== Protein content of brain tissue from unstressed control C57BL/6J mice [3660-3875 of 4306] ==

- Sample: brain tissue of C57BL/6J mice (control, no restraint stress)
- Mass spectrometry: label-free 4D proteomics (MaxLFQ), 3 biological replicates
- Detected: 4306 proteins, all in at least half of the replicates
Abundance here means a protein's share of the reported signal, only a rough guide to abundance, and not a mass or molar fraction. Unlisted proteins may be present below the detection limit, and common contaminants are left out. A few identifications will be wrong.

- Nfib (Nuclear factor 1 B-type) [31 ppm]
- Carm1 (Histone-arginine methyltransferase CARM1) [31 ppm]
- Ipo8 (Importin-8) [31 ppm]
- Ttc39c (Tetratricopeptide repeat protein 39C) [31 ppm]
- Mark1 (Serine/threonine-protein kinase MARK1) [31 ppm]
- Cpne5 (Copine-5) [31 ppm]
- Chd2 (Chromodomain-helicase-DNA-binding protein 2) [31 ppm]
- Htatsf1 (17S U2 SnRNP complex component HTATSF1) [31 ppm]
- Dcc (Netrin receptor DCC) [31 ppm]
- Smchd1 (Structural maintenance of chromosomes flexible hinge domain-containing protein 1) [31 ppm]
- Comt (Catechol O-methyltransferase) [31 ppm]
- Pltp (Phospholipid transfer protein) [31 ppm]
- Snrpa (U1 small nuclear ribonucleoprotein A) [31 ppm]
- Vamp7 (Vesicle-associated membrane protein 7) [31 ppm]
- Umps (Uridine 5'-monophosphate synthase) [31 ppm]
- Mettl13 (eEF1A lysine and N-terminal methyltransferase) [31 ppm]
- Akt2 (RAC-beta serine/threonine-protein kinase) [31 ppm]
- Mtrf1l (Peptide chain release factor 1-like, mitochondrial) [30 ppm]
- Rabgef1 (Rab5 GDP/GTP exchange factor) [30 ppm]
- Grb14 (Growth factor receptor-bound protein 14) [30 ppm]
- Slc4a2 (Anion exchange protein 2) [30 ppm]
- Spred1 (Sprouty-related, EVH1 domain-containing protein 1) [30 ppm]
- Zer1 (Protein zer-1 homolog) [30 ppm]
- Rab8b (Ras-related protein Rab-8B) [30 ppm]
- Yes1 (Tyrosine-protein kinase Yes) [30 ppm]
- Bub3 (Mitotic checkpoint protein BUB3) [30 ppm]
- Cstf3 (Cleavage stimulation factor subunit 3) [30 ppm]
- Tbc1d1 (TBC1 domain family member 1) [30 ppm]
- Anln (Anillin) [30 ppm]
- Tssc4 (U5 small nuclear ribonucleoprotein TSSC4) [30 ppm]
- Osbpl8 (Oxysterol-binding protein-related protein 8) [30 ppm]
- Efl1 (Elongation factor-like GTPase 1) [30 ppm]
- Ppp1r13b (Apoptosis-stimulating of p53 protein 1) [30 ppm]
- Tmem143 (Transmembrane protein 143) [30 ppm]
- Katnal1 (Katanin p60 ATPase-containing subunit A-like 1) [30 ppm]
- Pofut2 (GDP-fucose protein O-fucosyltransferase 2) [30 ppm]
- Kcnj4 (Inward rectifier potassium channel 4) [30 ppm]
- Pikfyve (1-phosphatidylinositol 3-phosphate 5-kinase) [30 ppm]
- Camta2 (Calmodulin-binding transcription activator 2) [30 ppm]
- Specc1l (Cytospin-A) [30 ppm]
- Ccdc85c (Coiled-coil domain-containing protein 85C) [30 ppm]
- Bag2 (BAG family molecular chaperone regulator 2) [30 ppm]
- Smarcd1 (SWI/SNF-related matrix-associated actin-dependent regulator of chromatin subfamily D member 1) [30 ppm]
- Hcn2 (Potassium/sodium hyperpolarization-activated cyclic nucleotide-gated channel 2) [30 ppm]
- Ttc19 (Tetratricopeptide repeat protein 19, mitochondrial) [30 ppm]
- Gabra4 (Gamma-aminobutyric acid receptor subunit alpha-4) [30 ppm]
- Atxn2 (Ataxin-2) [30 ppm]
- Bola3 (BolA-like protein 3) [30 ppm]
- Scaf4 (SR-related and CTD-associated factor 4) [30 ppm]
- Sike1 (Suppressor of IKBKE 1) [30 ppm]
- Hap1 (Huntingtin-associated protein 1) [29 ppm, seen in 2 of 3]
- Plekha6 (Pleckstrin homology domain-containing family A member 6) [29 ppm]
- Bzw1 (eIF5-mimic protein 2) [29 ppm]
- Peak1 (Inactive tyrosine-protein kinase PEAK1) [29 ppm]
- Sec23b (Protein transport protein Sec23B) [29 ppm]
- Magi3 (Membrane-associated guanylate kinase, WW and PDZ domain-containing protein 3) [29 ppm]
- Tatdn1 (Deoxyribonuclease TATDN1) [29 ppm]
- Fnta (Protein farnesyltransferase/geranylgeranyltransferase type-1 subunit alpha) [29 ppm]
- Slc44a2 (Choline transporter-like protein 2) [29 ppm]
- Luc7l3 (Luc7-like protein 3) [29 ppm]
- Rae1 (mRNA export factor) [29 ppm]
- Mlc1 (Membrane protein MLC1) [29 ppm]
- Nudt5 (ADP-sugar pyrophosphatase) [29 ppm]
- Ift56 (Intraflagellar transport protein 56) [29 ppm]
- Pcyt1a (Choline-phosphate cytidylyltransferase A) [29 ppm]
- Neto1 (Neuropilin and tolloid-like protein 1) [29 ppm]
- Mrs2 (Magnesium transporter MRS2 homolog, mitochondrial) [29 ppm]
- Myo1c (Unconventional myosin-Ic) [29 ppm]
- B3glct (Beta-1,3-glucosyltransferase) [29 ppm]
- Ncbp1 (Nuclear cap-binding protein subunit 1) [29 ppm]
- Mios (GATOR2 complex protein MIOS) [29 ppm]
- Anxa4 (Annexin A4) [29 ppm]
- Anp32e (Acidic leucine-rich nuclear phosphoprotein 32 family member E) [29 ppm]
- Klhl36 (Kelch-like protein 36) [29 ppm]
- Lifr (Leukemia inhibitory factor receptor) [29 ppm]
- Tmem151a (Transmembrane protein 151A) [29 ppm]
- Fam171b (Protein FAM171B) [29 ppm]
- Nxf1 (Nuclear RNA export factor 1) [29 ppm]
- Usp19 (Ubiquitin carboxyl-terminal hydrolase 19) [29 ppm]
- Pbxip1 (Pre-B-cell leukemia transcription factor-interacting protein 1) [29 ppm]
- Epha6 (Ephrin type-A receptor 6) [29 ppm]
- Ephb6 (Ephrin type-B receptor 6) [29 ppm]
- Vangl2 (Vang-like protein 2) [29 ppm]
- Cyth1 (Cytohesin-1) [28 ppm]
- Osbp2 (Oxysterol-binding protein 2) [28 ppm]
- Tubgcp4 (Gamma-tubulin complex component 4) [28 ppm]
- Kdm1a (Lysine-specific histone demethylase 1A) [28 ppm]
- Vezt (Vezatin) [28 ppm]
- Osbpl11 (Oxysterol-binding protein-related protein 11) [28 ppm]
- Clpx (ATP-dependent clpX-like chaperone, mitochondrial) [28 ppm]
- Ubac1 (Ubiquitin-associated domain-containing protein 1) [28 ppm]
- Trp53i11 (Tumor protein p53-inducible protein 11) [28 ppm]
- Nelfb (Negative elongation factor B) [28 ppm]
- Polr2a (DNA-directed RNA polymerase II subunit RPB1) [28 ppm]
- Acbd5 (Acyl-CoA-binding domain-containing protein 5) [28 ppm]
- Osbpl10 (Oxysterol-binding protein-related protein 10) [28 ppm]
- Sf1 (Splicing factor 1) [28 ppm]
- Niban2 (Protein Niban 2) [28 ppm]
- Eps8 (Epidermal growth factor receptor kinase substrate 8) [28 ppm]
- Pcid2 (PCI domain-containing protein 2) [28 ppm]
- Faf1 (FAS-associated factor 1) [28 ppm]
- Snx30 (Sorting nexin-30) [28 ppm]
- Pex19 (Peroxisomal biogenesis factor 19) [28 ppm]
- Usp10 (Ubiquitin carboxyl-terminal hydrolase 10) [28 ppm]
- Abcd2 (ATP-binding cassette sub-family D member 2) [28 ppm]
- Prmt8 (Protein arginine N-methyltransferase 8) [28 ppm]
- Wdr18 (WD repeat-containing protein 18) [28 ppm]
- Cc2d1b (Coiled-coil and C2 domain-containing protein 1B) [28 ppm]
- Ryr3 (Ryanodine receptor 3) [28 ppm]
- Srm (Spermidine synthase) [28 ppm]
- Spin1 (Spindlin-1) [28 ppm]
- Nid2 (Nidogen-2) [28 ppm]
- Cdc123 (Translation initiation factor eIF2 assembly protein) [28 ppm]
- Timm22 (Mitochondrial import inner membrane translocase subunit Tim22) [28 ppm]
- Babam2 (BRISC and BRCA1-A complex member 2) [28 ppm]
- Ciao3 (Cytosolic iron-sulfur assembly component 3) [28 ppm]
- Lin7b (Protein lin-7 homolog B) [28 ppm]
- Gstt3 (Glutathione S-transferase theta-3) [28 ppm]
- Cstf1 (Cleavage stimulation factor subunit 1) [28 ppm]
- Mertk (Tyrosine-protein kinase Mer) [28 ppm]
- Fam13c (Protein FAM13C) [28 ppm]
- Snx16 (Sorting nexin-16) [28 ppm]
- Mtap (S-methyl-5'-thioadenosine phosphorylase) [28 ppm]
- Myg1 (MYG1 exonuclease) [28 ppm]
- Spire1 (Protein spire homolog 1) [28 ppm]
- Dglucy (D-glutamate cyclase, mitochondrial) [28 ppm]
- Pla2g7 (Platelet-activating factor acetylhydrolase) [27 ppm]
- Maged1 (Melanoma-associated antigen D1) [27 ppm]
- Robo1 (Roundabout homolog 1) [27 ppm]
- Endog (Endonuclease G, mitochondrial) [27 ppm]
- Tph2 (Tryptophan 5-hydroxylase 2) [27 ppm]
- Glyr1 (Cytokine-like nuclear factor N-PAC) [27 ppm]
- Usp22 (Ubiquitin carboxyl-terminal hydrolase 22) [27 ppm]
- Agps (Alkyldihydroxyacetonephosphate synthase, peroxisomal) [27 ppm]
- Miga2 (Mitoguardin 2) [27 ppm]
- Fhip1b (FHF complex subunit HOOK-interacting protein 1B) [27 ppm]
- Iqgap1 (Ras GTPase-activating-like protein IQGAP1) [27 ppm]
- Ubl7 (Ubiquitin-like protein 7) [27 ppm]
- Tagln2 (Transgelin-2) [27 ppm]
- Carmil1 (F-actin-uncapping protein LRRC16A) [27 ppm]
- Ggact (Gamma-glutamylaminecyclotransferase) [27 ppm]
- Lrrc8b (Volume-regulated anion channel subunit LRRC8B) [27 ppm]
- Rpap3 (RNA polymerase II-associated protein 3) [27 ppm]
- Ldb1 (LIM domain-binding protein 1) [27 ppm]
- Cdh9 (Cadherin-9) [27 ppm, seen in 2 of 3]
- Tmem160 (Transmembrane protein 160) [27 ppm]
- Wnk3 (Serine/threonine-protein kinase WNK3) [27 ppm]
- Fbln5 (Fibulin-5) [27 ppm]
- Supt6h (Transcription elongation factor SPT6) [27 ppm]
- Borcs7 (BLOC-1-related complex subunit 7) [27 ppm]
- Dock1 (Dedicator of cytokinesis protein 1) [27 ppm]
- Micall1 (MICAL-like protein 1) [27 ppm]
- Fnbp1l (Formin-binding protein 1-like) [27 ppm]
- Wdr45b (WD repeat domain phosphoinositide-interacting protein 3) [27 ppm]
- Apba2 (Amyloid-beta A4 precursor protein-binding family A member 2) [27 ppm]
- Ppp4r4 (Serine/threonine-protein phosphatase 4 regulatory subunit 4) [27 ppm]
- Spag9 (C-Jun-amino-terminal kinase-interacting protein 4) [27 ppm]
- Chtop (Chromatin target of PRMT1 protein) [26 ppm]
- Irf2bp1 (Interferon regulatory factor 2-binding protein 1) [26 ppm]
- Unk (RING finger protein unkempt homolog) [26 ppm]
- Gabra1 (Gamma-aminobutyric acid receptor subunit alpha-1) [26 ppm]
- Hsbp1 (Heat shock factor-binding protein 1) [26 ppm]
- Lama2 (Laminin subunit alpha-2) [26 ppm]
- Isca1 (Iron-sulfur cluster assembly 1 homolog, mitochondrial) [26 ppm]
- Tmtc3 (Protein O-mannosyl-transferase TMTC3) [26 ppm, seen in 2 of 3]
- Naa25 (N-alpha-acetyltransferase 25, NatB auxiliary subunit) [26 ppm]
- Agtpbp1 (Cytosolic carboxypeptidase 1) [26 ppm]
- Ppp4r2 (Serine/threonine-protein phosphatase 4 regulatory subunit 2) [26 ppm]
- Scpep1 (Retinoid-inducible serine carboxypeptidase) [26 ppm]
- Tbc1d22a (TBC1 domain family member 22A) [26 ppm]
- Fntb (Protein farnesyltransferase subunit beta) [26 ppm]
- U2af2 (Splicing factor U2AF 65 kDa subunit) [26 ppm]
- Adsl (Adenylosuccinate lyase) [26 ppm]
- Camlg (Guided entry of tail-anchored proteins factor CAMLG) [26 ppm]
- Ranbp10 (Ran-binding protein 10) [26 ppm]
- Ttc9b (Tetratricopeptide repeat protein 9B) [26 ppm]
- Irs1 (Insulin receptor substrate 1) [26 ppm]
- Eif4e2 (Eukaryotic translation initiation factor 4E type 2) [26 ppm]
- Ilkap (Integrin-linked kinase-associated serine/threonine phosphatase 2C) [26 ppm]
- Dhrs11 (Dehydrogenase/reductase SDR family member 11) [26 ppm]
- Tbc1d9b (TBC1 domain family member 9B) [26 ppm]
- Gprasp2 (G-protein coupled receptor-associated sorting protein 2) [26 ppm]
- Bcl11a (BCL11 transcription factor A) [26 ppm]
- Meak7 (MTOR-associated protein MEAK7) [26 ppm]
- Ptpdc1 (Protein tyrosine phosphatase domain-containing protein 1) [26 ppm]
- Nt5c1a (Cytosolic 5'-nucleotidase 1A) [26 ppm]
- Dhx29 (ATP-dependent RNA helicase DHX29) [26 ppm]
- Map3k5 (Mitogen-activated protein kinase kinase kinase 5) [26 ppm]
- Upf2 (Regulator of nonsense transcripts 2) [26 ppm]
- Dennd5a (DENN domain-containing protein 5A) [26 ppm]
- Dtnb (Dystrobrevin beta) [26 ppm]
- Pank2 (Pantothenate kinase 2, mitochondrial) [26 ppm]
- Cpsf1 (Cleavage and polyadenylation specificity factor subunit 1) [26 ppm]
- Rps6kc1 (Ribosomal protein S6 kinase delta-1) [26 ppm]
- Phactr4 (Phosphatase and actin regulator 4) [26 ppm]
- Gprin3 (G protein-regulated inducer of neurite outgrowth 3) [26 ppm]
- Wwox (WW domain-containing oxidoreductase) [26 ppm]
- Dpy30 (Protein dpy-30 homolog) [26 ppm, seen in 2 of 3]
- Rc3h1 (Roquin-1) [26 ppm]
- Dcaf11 (DDB1- and CUL4-associated factor 11) [26 ppm]
- Frmd8 (FERM domain-containing protein 8) [26 ppm]
- Sin3a (Paired amphipathic helix protein Sin3a) [26 ppm]
- Znf207 (BUB3-interacting and GLEBS motif-containing protein ZNF207) [26 ppm, seen in 2 of 3]
- Scg5 (Neuroendocrine protein 7B2) [25 ppm]
- Prpsap1 (Phosphoribosyl pyrophosphate synthase-associated protein 1) [25 ppm]
- Lpp (Lipoma-preferred partner homolog) [25 ppm]
- Slc1a1 (Excitatory amino acid transporter 3) [25 ppm]
- Cyp7b1 (Cytochrome P450 7B1) [25 ppm]
- Anapc5 (Anaphase-promoting complex subunit 5) [25 ppm]
- Mars2 (Methionine--tRNA ligase, mitochondrial) [25 ppm]
- Cpeb4 (Cytoplasmic polyadenylation element-binding protein 4) [25 ppm]
- Agpat4 (1-acyl-sn-glycerol-3-phosphate acyltransferase delta) [25 ppm]
- Daglb (Diacylglycerol lipase-beta) [25 ppm]
- Cpsf2 (Cleavage and polyadenylation specificity factor subunit 2) [25 ppm]
- Ferry3 (FERRY endosomal RAB5 effector complex subunit 3) [25 ppm]
- Mrpl22 (Large ribosomal subunit protein uL22m) [25 ppm]